## Drosophila adult head nuclear proteins bound to the chr2R meta-loop anchor L24_A28 versus a control locus

In fly neurons, meta-loops link specific genes to non-coding elements megabases away. To find proteins that recognize such anchors, a fragment of anchor L24_A28 from chromosome 2R was coupled to beads and assembled into chromatin with preblastoderm embryo extract. The assembled chromatin was then incubated with adult head nuclear extract. Captured proteins were compared with those on a control fragment bound by Phaser.

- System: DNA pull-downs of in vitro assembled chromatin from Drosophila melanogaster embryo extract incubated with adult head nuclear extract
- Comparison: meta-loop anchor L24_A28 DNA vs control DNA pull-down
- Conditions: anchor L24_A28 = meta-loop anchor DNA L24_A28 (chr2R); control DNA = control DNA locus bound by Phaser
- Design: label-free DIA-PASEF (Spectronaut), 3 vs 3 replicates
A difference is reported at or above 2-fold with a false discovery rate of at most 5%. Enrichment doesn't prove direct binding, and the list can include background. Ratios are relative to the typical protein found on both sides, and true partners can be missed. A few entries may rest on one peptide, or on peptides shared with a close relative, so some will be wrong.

Of 4004 proteins compared, 51 were enriched.

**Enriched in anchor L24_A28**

| gene | protein name | fold | same direction in | q |
| --- | --- | --- | --- | --- |
| pre-mod(mdg4)-I | Pre-mod(Mdg4)-I, isoform A | 48× | 3/3 | 0.0002 |
| prod | Regulatory protein zeste | 21× | 3/3 | 0.0002 |
| Ibf1 | Insulator binding factor 1, isoform A | 12× | 3/3 | 0.0002 |
| Ibf2 | Insulator binding factor 2 | 11× | 3/3 | 0.0007 |
| Dmel\CG10139 | GH05836p | 9.4× | 3/3 | 0.0004 |
| Dmel\CG15107 | Regulatory protein zeste | 8.5× | 3/3 | 0.006 |
| Dmel\CG1888 | RE61424p | 7.7× | 3/3 | 0.0002 |
| Polr3D | FI04119p | 5× | 3/3 | 0.008 |
| stwl | LD17962p | 3.8× | 3/3 | 0.0007 |
| Dmel\CG14352 | Regulatory protein zeste | 3.5× | 3/3 | 0.006 |
| ttk | Protein tramtrack, beta isoform | 3.4× | 3/3 | 0.02 |
| zld | Transcription factor Zelda | 3.3× | 3/3 | 0.008 |
| pre-mod(mdg4)-Z | Pre-mod(Mdg4)-Z | 3.2× | 3/3 | 0.01 |
| CC9 | LD19131p | 3.2× | 3/3 | 0.04 |
| Polr3A | DNA-directed RNA polymerase subunit | 3× | 3/3 | 0.003 |
| Dmel\CG12299 | LD46233p | 2.9× | 3/3 | 0.04 |
| Polr3G | DNA-directed RNA polymerase III subunit | 2.9× | 3/3 | 0.004 |
| Polr3F | DNA-directed RNA polymerase III subunit RPC6 | 2.8× | 3/3 | 0.001 |
| His2Av | Histone H2A.v | 2.8× | 3/3 | 0.04 |
| Dmel\CG11970 | BcDNA.LD23876 | 2.6× | 3/3 | 0.01 |
| Rrp1 | Recombination repair protein 1 | 2.6× | 3/3 | 0.02 |
| His1 | Histone H1 | 2.6× | 3/3 | 0.03 |
| CG4951 | Uncharacterized protein CG4951 | 2.5× | 3/3 | 0.01 |
| CG5253 | LD12377p | 2.5× | 3/3 | 0.04 |
| D19B | D19B | 2.4× | 2/2 | 0.03 |
| pre-mod(mdg4)-AB | Pre-mod(Mdg4)-AB, isoform A | 2.4× | 3/3 | 0.02 |
| Dmel\CG8944 | LD18191p | 2.4× | 3/3 | 0.004 |
| D1 | Chromosomal protein D1 | 2.4× | 3/3 | 0.02 |
| Polr3B | DNA-directed RNA polymerase III subunit RPC2 | 2.4× | 3/3 | 0.007 |
| p53 | p53, isoform E | 2.4× | 3/3 | 0.03 |
| Hinfp | EG:115C2.6 protein | 2.3× | 3/3 | 0.02 |
| Dmel\CG18004 | AT13868p | 2.3× | 3/3 | 0.008 |
| Polr3K | DNA-directed RNA polymerase subunit | 2.3× | 3/3 | 0.01 |
| pre-mod(mdg4)-G | Pre-mod(Mdg4)-G, isoform A | 2.3× | 3/3 | 0.04 |
| WRNexo | 3'-5' exonuclease | 2.2× | 3/3 | 0.03 |
| Gen | Flap endonuclease GEN | 2.2× | 3/3 | 0.01 |
| RecQ4 | DNA helicase | 2.2× | 3/3 | 0.007 |
| clone | Titin | 2.2× | 3/3 | 0.05 |
| Top2 | DNA topoisomerase 2 | 2.2× | 3/3 | 0.02 |
| Polr3H | DNA-directed RNA polymerase III subunit RPC8 | 2.2× | 3/3 | 0.008 |
| Upf3 | FI21285p1 | 2.2× | 3/3 | 0.03 |
| Dmel\CG8915 | FI18001p1 | 2.1× | 3/3 | 0.03 |
| Pop4 | Ribonuclease P protein subunit p29 | 2.1× | 2/2 | 0.04 |
| CG5086 | Uncharacterized protein, isoform G | 2.1× | 3/3 | 0.03 |
| RfC38 | Replication factor C 38kD subunit, isoform A | 2.1× | 3/3 | 0.05 |
| Polr3E | RNA polymerase III subunit E, isoform C | 2.1× | 3/3 | 0.01 |
| rnh1 | Ribonuclease H1 | 2.1× | 3/3 | 0.02 |
| Boh2 | Buddy of Hmr 2, isoform A | 2× | 3/3 | 0.04 |
| zf30C | LD23102p | 2× | 3/3 | 0.02 |
| PNKP | FI07206p | 2× | 3/3 | 0.02 |
| Dmel\CG5708 | LD11652p | 2× | 2/2 | 0.04 |

Alongside the insulator proteins Mod(mdg4), Ibf1, Ibf2 and zeste-related factors, the anchor recovers many RNA polymerase III subunits (Polr3A, D, E, F, G and H). This may point to a Pol III-associated element within this fragment. The pioneer factor Zelda and the chromatin protein D1 are also enriched. Histone H2A.v rises too, but histones as a whole run higher on this anchor than on the control.